== BCL2 associated transcription factor 1 (BCLAF1), Canis lupus ==

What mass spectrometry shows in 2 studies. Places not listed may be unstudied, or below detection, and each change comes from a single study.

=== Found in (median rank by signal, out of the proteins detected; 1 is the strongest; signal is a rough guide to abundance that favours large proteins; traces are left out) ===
- SI-6 cells (Canis lupus familiaris with Influenza A virus) — rank 550 of 1300 (1 study)
- MDCK cells (Canis lupus familiaris with Influenza A virus) — rank 620 of 1300 (1 study)
- endothelial colony-forming cells — rank 1600 of 7200 (1 study)